# Bos taurus LOC524236, Histone H2A

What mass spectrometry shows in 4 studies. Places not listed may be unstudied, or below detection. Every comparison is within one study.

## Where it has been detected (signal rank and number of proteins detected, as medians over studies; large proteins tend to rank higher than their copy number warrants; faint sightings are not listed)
• sperm [rank 530 of 2500 (1 study)]
• milk somatic cells [rank 450 of 1500 (1 study)]
• MDBK cells (Bos taurus with Caprine alphaherpesvirus 1) [rank 1200 of 3100 (1 study)]
• MDBK cells [rank 1300 of 3100 (1 study)]

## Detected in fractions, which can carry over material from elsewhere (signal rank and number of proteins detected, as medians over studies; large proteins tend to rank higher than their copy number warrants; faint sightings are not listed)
• liver, membranes [rank 150 of 1000 (1 study)]